Oryza sativa 26S proteasome non-ATPase regulatory subunit 6 (26S proteasome regulatory particle non-ATPase subunit 7) (OsRPN7) (Os02g0600100) [A0A0P0VLA5]

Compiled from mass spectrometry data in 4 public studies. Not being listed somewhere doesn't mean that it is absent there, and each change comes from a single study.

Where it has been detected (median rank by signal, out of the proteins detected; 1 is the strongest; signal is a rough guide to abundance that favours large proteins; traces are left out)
seed | #580 of 6000 (1 study)
leaf | #1100 of 7500 (3 studies, 840 to 1200)
seedling | #2300 of 4200 (1 study)

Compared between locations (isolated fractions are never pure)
Oryza sativa; seed vs leaf: 2.8x higher (n=3)